PA5455 (Glycosyltransferase) in Pseudomonas aeruginosa

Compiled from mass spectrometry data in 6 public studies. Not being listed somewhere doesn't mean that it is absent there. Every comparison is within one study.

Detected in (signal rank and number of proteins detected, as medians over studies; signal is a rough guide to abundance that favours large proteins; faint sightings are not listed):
- cultured cells (Pseudomonas aeruginosa with Pseudomonas phage WCHPA-P1) [no. 1400 of 3400 (1 study)]
- cultured cells (Pseudomonas aeruginosa with Pseudomonas phage phiKZ) [no. 1600 of 3300 (1 study)]
- cultured cells [no. 1900 of 3800 (5 studies, 1500 to 2400)]